Title: SPCC757.05c (Peptidase M20 domain-containing protein C757.05c), Schizosaccharomyces pombe

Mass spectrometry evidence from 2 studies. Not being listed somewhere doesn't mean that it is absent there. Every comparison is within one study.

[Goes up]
phosphate-free medium for 8 h vs before starvation — Schizosaccharomyces pombe whole-cell lysates — 1.3-fold
phosphate-free medium for 12 h vs before starvation — Schizosaccharomyces pombe whole-cell lysates — 1.4-fold
phosphate-free medium for 24 h vs before starvation — Schizosaccharomyces pombe whole-cell lysates — 1.6-fold
phosphate starvation for 12 h vs phosphate-replete medium — culture medium of Schizosaccharomyces pombe cells grown in defined synthetic medium for 12 h — 2.4-fold (n=3)